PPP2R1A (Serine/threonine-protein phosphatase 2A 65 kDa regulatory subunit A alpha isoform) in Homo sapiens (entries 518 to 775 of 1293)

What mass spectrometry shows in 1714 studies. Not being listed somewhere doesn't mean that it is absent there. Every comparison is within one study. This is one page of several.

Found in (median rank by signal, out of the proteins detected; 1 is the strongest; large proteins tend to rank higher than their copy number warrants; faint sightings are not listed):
• umbilical vein endothelial cells	#350 of 4100 (6 studies, 200 to 490)
• gastric cancer cell lines	#480 of 7500 (1 study)
• heart left ventricle	#300 of 3100 (5 studies, 210 to 780)
• RPMI-8226 cells	#380 of 4900 (3 studies, 340 to 540)
• white matter	#250 of 2000 (6 studies, 140 to 310)
• ovarian clear cell carcinoma cells	#430 of 6100 (1 study)
• brain microvascular endothelial cells	#390 of 4900 (5 studies, 340 to 540)
• bone marrow leukemic blasts	#260 of 2200 (1 study)
• induced hepatocytes	#420 of 5900 (1 study)
• ovarian carcinoma	#370 of 4400 (1 study)
• colon organoids	#320 of 3300 (3 studies, 230 to 470)
• SUIT-2.028 cells	#230 of 1700 (1 study)
• HT-1080 cells	#400 of 5000 (5 studies, 310 to 420)
• HFE cells	#230 of 1700 (1 study)
• neutrophils	#310 of 3100 (4 studies, 250 to 500)
• Caki-1 cells	#270 of 2200 (3 studies, 230 to 350)
• dermal fibroblasts	#410 of 5300 (10 studies, middle half 340 to 530)
• mesangial cells	#470 of 6800 (1 study)
• NBL-S cells	#350 of 3900 (1 study)
• EBC-1 cells	#400 of 5000 (2 studies, 170 to 630)
• menstrual blood-derived mesenchymal stem cells	#200 of 1300 (1 study)
• bone marrow mesenchymal stromal cells	#400 of 4800 (2 studies, 190 to 610)
• adipocytes	#350 of 3700 (2 studies, 200 to 500)
• T cells	#350 of 3700 (7 studies, 170 to 1100)
• low-density neutrophils	#330 of 3200 (1 study)
• Huh7 cells	#470 of 6500 (14 studies, middle half 370 to 610)
• astrocytes	#370 of 4000 (3 studies, 340 to 500)
• SCaBER cells	#430 of 5400 (1 study)
• HFFF-TERT fibroblasts (Homo sapiens with human cytomegalovirus)	#440 of 5800 (1 study)
• breast tumor	#330 of 3200 (9 studies, middle half 320 to 470)
• HL-60 cells	#390 of 4600 (6 studies, 260 to 670)
• NCM460 cells	#210 of 1300 (1 study)
• EA.hy926 cells	#520 of 7900 (2 studies, 450 to 580)
• iris	#310 of 2800 (1 study)
• MO3.13 cells	#260 of 2000 (3 studies, 210 to 330)
• cardiac microtissue	#340 of 3300 (1 study)
• limbal epithelial stem cells	#380 of 4100 (1 study)
• umbilical artery	#130 of 500 (1 study)
• epidermis	#250 of 1900 (3 studies, 230 to 560)
• skin tumor	#470 of 6500 (1 study)
• HT-29 cells	#500 of 7100 (6 studies, 300 to 1500)
• SCC61 cells	#340 of 3300 (1 study)
• TEX cells	#480 of 6800 (1 study)
• pancreatic β-like cell spheroids	#290 of 2400 (1 study)
• iPSC-derived macrophages	#400 of 4500 (4 studies, 250 to 540)
• thyroid gland	#370 of 4000 (3 studies, 210 to 530)
• red blood cells	#140 of 550 (7 studies, 51 to 260)
• Panc-1 cells	#440 of 5600 (8 studies, middle half 440 to 510)
• Hs 578T cells	#450 of 5600 (2 studies, 330 to 570)
• colorectal tumor	#380 of 4000 (5 studies, 220 to 560)
• RERF-LC-KJ cells	#340 of 3300 (1 study)
• KURAMOCHI cells	#420 of 5100 (1 study)
• Capan-2 cells	#290 of 2400 (3 studies, 240 to 400)
• SW480 and SW620 cells	#360 of 3700 (1 study)
• ES-2 cells	#420 of 4800 (1 study)
• cerebellar cortex	#200 of 1100 (2 studies, 170 to 230)
• WI-38 cells	#300 of 2500 (1 study)
• esophagus	#320 of 2800 (6 studies, 130 to 430)
• nasal mucosa	#300 of 2400 (2 studies, 270 to 320)
• monocyte-derived dendritic cells	#280 of 2100 (1 study)
• LP-1 cells	#540 of 8100 (1 study)
• patient-derived glioblastoma cells	#390 of 4100 (1 study)
• K029A cells	#490 of 6600 (1 study)
• visceral adipose tissue	#290 of 2300 (3 studies, 260 to 360)
• KGN cells	#390 of 4100 (3 studies, 220 to 490)
• cervical squamous cell carcinoma cells	#480 of 6300 (1 study)
• lung adenocarcinoma cells	#460 of 5600 (3 studies, 220 to 850)
• H441 cells	#530 of 7600 (3 studies, 300 to 570)
• BT-20 cells	#470 of 6000 (2 studies, 440 to 500)
• T-ALL cells	#420 of 4800 (2 studies, 320 to 530)
• HaCaT cells	#300 of 2300 (10 studies, middle half 250 to 390)
• CD4+ T cells	#440 of 5200 (4 studies, 270 to 870)
• Caki-2 cells	#280 of 2100 (2 studies, 240 to 320)
• SGBS preadipocytes	#320 of 2600 (1 study)
• NUGC cells	#290 of 2200 (1 study)
• fibroblasts (Homo sapiens with Murine respirovirus)	#530 of 7300 (1 study)
• trophectoderm-like cells	#580 of 8600 (1 study)
• endometrial stromal cells	#220 of 1300 (1 study)
• NCI-H292 cells	#280 of 2000 (1 study)
• colon goblet cells	#520 of 6800 (1 study)
• T47D cells	#410 of 4300 (8 studies, middle half 390 to 490)
• MDA-MB-415 cells	#400 of 4000 (1 study)
• melanoma	#540 of 7300 (3 studies, 390 to 990)
• synovial membrane	#530 of 7000 (1 study)
• OVSAHO cells	#450 of 5000 (1 study)
• PL45 cells	#320 of 2500 (1 study)
• platelets	#350 of 3100 (7 studies, 230 to 510)
• pancreatic ductal adenocarcinoma cells	#240 of 1400 (1 study)
• H1792 cells	#340 of 2900 (1 study)
• MUTZ-3 cells	#410 of 4200 (1 study)
• HepAD38 cells	#430 of 4400 (1 study)
• type 2 skeletal muscle fibers	#280 of 1900 (1 study)
• cartilage chondrocytes	#360 of 3100 (1 study)
• left ventricle myocardium	#340 of 2700 (3 studies, 200 to 410)
• skeletal muscle fibers	#300 of 2200 (7 studies, 210 to 760)
• ocular surface	#260 of 1600 (1 study)
• H1944 cells	#340 of 2700 (1 study)
• decidua	#290 of 1900 (1 study)
• RH36 cells	#430 of 4300 (1 study)
• Hep3B2.1-7 cells	#530 of 6600 (1 study)
• ileum	#390 of 3500 (1 study)
• pancreatic ductal adenocarcinoma xenograft (Homo sapiens with Mus musculus)	#350 of 2800 (1 study)
• LN-229 cells	#290 of 2000 (2 studies, 270 to 320)
• uterine fluid	#320 of 2400 (1 study)
• NCI-H929 cells	#610 of 8500 (1 study)
• HGEK-16 gingival keratinocytes (Homo sapiens with Aggregatibacter actinomycetemcomitans)	#380 of 3300 (1 study)
• blood platelets	#290 of 1900 (3 studies, 210 to 450)
• astrocytes (Homo sapiens with Human immunodeficiency virus 1 with Severe acute respiratory syndrome coronavirus 2)	#500 of 5600 (1 study)
• cortical plate	#340 of 2600 (1 study)
• transplanted colon organoids	#460 of 4700 (1 study)
• HCC1937 cells	#420 of 4100 (1 study)
• anterior lens capsule	#490 of 5500 (1 study)
• ACHN cells	#390 of 3400 (1 study)
• iPSC-derived microglia	#460 of 4800 (4 studies, 270 to 1000)
• spinal cord	#190 of 820 (1 study)
• adipose tissue mast cells	#360 of 3000 (1 study)
• iPSC-derived astrocytes	#550 of 6800 (4 studies, 260 to 930)
• peripheral blood AML blasts	#500 of 5500 (1 study)
• giant cell tumor of bone cells	#560 of 7000 (1 study)
• OE33 cells	#450 of 4600 (2 studies, 390 to 510)
• 1BR3-hTERT cells	#580 of 7400 (1 study)
• fibroblasts	#510 of 5700 (6 studies, 330 to 1100)
• craniopharyngioma	#400 of 3600 (1 study)
• subplate	#190 of 830 (1 study)
• H460 cells	#470 of 4800 (2 studies, 380 to 560)
• muscle-tendon tissue	#370 of 3000 (1 study)
• C1R cells	#320 of 2200 (1 study)
• ABC-1 cells	#390 of 3300 (1 study)
• kidney tubulointerstitium	#560 of 6800 (1 study)
• myospheres	#340 of 2500 (1 study)
• intestinal organoid monolayers (Homo sapiens with microbial community)	#540 of 6300 (1 study)
• exocrine pancreas parenchyma	#340 of 2500 (1 study)
• endothelial cells	#350 of 2700 (2 studies, 180 to 520)
• interventricular septum	#500 of 5400 (1 study)
• HK-2 cells	#470 of 4600 (2 studies, 86 to 850)
• adipose-derived stem cells	#380 of 3100 (1 study)
• double-positive cells	#520 of 5800 (1 study)
• LM2 cells	#590 of 7400 (1 study)
• OVCAR-3 cells	#590 of 7300 (3 studies, 460 to 630)
• pancreatic tumor	#490 of 5100 (4 studies, 450 to 570)
• ECRF24 cells	#400 of 3300 (1 study)
• podocytes	#360 of 2700 (2 studies, 210 to 510)
• cardiac fibroblasts	#390 of 3200 (2 studies, 300 to 480)
• BT-474 cells	#530 of 5800 (4 studies, 260 to 690)
• SNU-387 cells	#560 of 6300 (2 studies, 400 to 710)
• CD4+ CAR-T cells	#500 of 5100 (1 study)
• telencephalic organoids	#540 of 5900 (1 study)
• anus	#350 of 2600 (1 study)
• MCF10A cells	#410 of 3400 (11 studies, middle half 240 to 550)
• SiHa cells	#270 of 1400 (1 study)
• CHME3 cells	#430 of 3800 (1 study)
• C3A cells	#410 of 3400 (1 study)
• adrenal gland	#560 of 6300 (3 studies, 330 to 930)
• type 1 skeletal muscle fibers	#310 of 1900 (1 study)
• circulating osteoprogenitor cells	#380 of 2900 (1 study)
• blood	#220 of 950 (3 studies, 61 to 260)
• skin mast cells	#380 of 2900 (1 study)
• breast cell lines	#340 of 2300 (1 study)
• prostate cancer cells	#480 of 4500 (4 studies, 200 to 630)
• monocyte-derived macrophages	#440 of 3900 (10 studies, middle half 320 to 620)
• HGEK-16 gingival keratinocytes (Homo sapiens with Aggregatibacter aphrophilus)	#410 of 3300 (1 study)
• soleus muscle	#490 of 4700 (2 studies, 280 to 690)
• neurons	#540 of 5800 (1 study)
• SU.86.86 cells	#640 of 7900 (1 study)
• imBMEP-A cells	#430 of 3500 (1 study)
• C-33 A cells	#270 of 1400 (1 study)
• WM-266-4 cells	#360 of 2500 (1 study)
• SK-BR-3 cells	#540 of 5600 (3 studies, 460 to 980)
• retinal pigment epithelium	#620 of 7100 (1 study)
• A375R cells	#550 of 5600 (1 study)
• intrahepatic cholangiocarcinoma cell lines	#380 of 2700 (1 study)
• RD cells (Homo sapiens with Enterovirus A71)	#370 of 2600 (1 study)
• bone marrow mesenchymal stem cells	#460 of 4000 (3 studies, 240 to 550)
• germinal vesicle oocytes	#570 of 6000 (1 study)
• skeletal muscle	#340 of 2100 (17 studies, middle half 300 to 450)
• AML cells	#570 of 6000 (3 studies, 510 to 800)
• colon	#490 of 4300 (9 studies, middle half 360 to 510)
• MDA-MB-436 cells	#300 of 1600 (1 study)
• hematopoietic stem cells	#440 of 3500 (1 study)
• cerebellar white matter	#220 of 890 (1 study)
• peripheral nerve	#160 of 450 (1 study)
• bone marrow plasma cells	#530 of 4900 (2 studies, 370 to 680)
• temporal artery	#480 of 4200 (1 study)
• tumor-associated macrophages	#510 of 4700 (2 studies, 260 to 760)
• AML blasts	#570 of 5800 (2 studies, 350 to 790)
• blastocyst	#570 of 5800 (1 study)
• pancreas	#450 of 3600 (6 studies, 310 to 1200)
• tumor interstitial fluid	#280 of 1400 (2 studies, 200 to 360)
• macrophages	#450 of 3600 (2 studies, 390 to 520)
• HGEK-16 gingival keratinocytes (Homo sapiens with Aggregatibacter aphrophilus with Aggregatibacter actinomycetemcomitans)	#440 of 3300 (1 study)
• placental villi	#430 of 3200 (1 study)
• glomerulus	#290 of 1400 (5 studies, 240 to 670)
• PC-3 and PC-3M cells	#390 of 2600 (1 study)
• Huh7 cells (Homo sapiens with SARS coronavirus)	#610 of 6500 (1 study)
• striatum	#220 of 840 (1 study)
• seminal vesicle	#330 of 1800 (1 study)
• uterosacral ligament	#230 of 870 (1 study)
• endometrium	#480 of 4000 (1 study)
• 2-cell embryo	#600 of 6100 (1 study)
• thoracic aorta	#640 of 6800 (1 study)
• CD8+ T cells	#380 of 2400 (4 studies, 190 to 570)
• PEO1 cells	#610 of 6300 (1 study)
• neuroepithelial stem cells	#440 of 3200 (1 study)
• HFE145 cells	#380 of 2400 (1 study)
• diffuse intrinsic pontine glioma cells	#400 of 2600 (1 study)
• Huh7 cells (Homo sapiens with Zika virus)	#330 of 1800 (1 study)
• NCI-H23 cells	#570 of 5400 (2 studies, 470 to 680)
• HGEK-16 gingival keratinocytes	#430 of 3100 (1 study)
• prostate	#390 of 2500 (4 studies, 240 to 580)
• cytotrophoblast progenitor cells	#420 of 2900 (1 study)
• pleura	#590 of 5500 (1 study)
• honeycomb cyst airway	#470 of 3500 (1 study)
• urothelial tumor cells	#480 of 3700 (1 study)
• placental villi (Homo sapiens with Zika virus)	#450 of 3200 (1 study)
• CD8+ CAR-T cells	#640 of 6400 (1 study)
• OV231 cells	#680 of 7200 (1 study)
• skin	#450 of 3200 (12 studies, middle half 350 to 570)
• dorsal subventricular zone	#230 of 770 (1 study)
• Huh7 cells (Homo sapiens with Poliovirus)	#340 of 1800 (1 study)
• HFF cells infected with parasites (Toxoplasma gondii with Homo sapiens)	#520 of 4000 (1 study)
• vestibular schwannoma	#190 of 530 (1 study)
• kidney	#450 of 3100 (8 studies, middle half 410 to 510)
• lung	#450 of 3100 (11 studies, middle half 340 to 500)
• oocytes	#360 of 1900 (1 study)
• myotubes	#420 of 2500 (3 studies, 230 to 470)
• meningioma	#270 of 1100 (3 studies, 200 to 290)
• esophageal epithelium	#420 of 2500 (1 study)
• subcutaneous adipose tissue	#460 of 3100 (4 studies, 220 to 930)
• cervix	#180 of 460 (1 study)
• skin dermal-epidermal junction	#260 of 920 (1 study)
• intervertebral disc	#310 of 1400 (1 study)
• heart	#440 of 2800 (5 studies, 380 to 740)
• ventricular zone	#430 of 2600 (1 study)
• microglia	#720 of 7200 (1 study)
• LS174T cells	#580 of 4700 (2 studies, 440 to 730)
• blood neutrophils	#500 of 3500 (10 studies, middle half 420 to 690)
• substantia nigra	#480 of 3200 (4 studies, 230 to 720)
• ascending colon	#410 of 2300 (1 study)
• bile	#390 of 2000 (2 studies, 290 to 480)
• NIH:OVCAR-3 cells	#610 of 4900 (1 study)
• Huh-7 Lunet cells	#450 of 2700 (1 study)
• N/TERT-1 keratinocytes	#720 of 6900 (1 study)
• naive B cells	#500 of 3300 (2 studies, 350 to 650)
• skeletal muscle organoids	#260 of 920 (1 study)
• glomeruli	#510 of 3400 (2 studies, 260 to 770)
• white blood cells	#400 of 2100 (2 studies, 180 to 620)
• HCT-15 cells	#680 of 5900 (2 studies, 290 to 1100)
• differentiated SH-SY5Y cells	#330 of 1300 (1 study)
• OCI cells	#480 of 2900 (1 study)
• H1688 cells	#420 of 2200 (1 study)
• bone marrow reticulocytes	#380 of 1700 (1 study)
• occipital artery	#590 of 4200 (1 study)
• HCA2 fibroblasts	#400 of 2000 (1 study)
• carotid artery	#420 of 2200 (1 study)
• ovary	#550 of 3600 (2 studies, 540 to 550)
• tear fluid	#480 of 2700 (6 studies, 240 to 570)
• amnion	#420 of 2100 (1 study)
• mammary gland	#290 of 950 (1 study)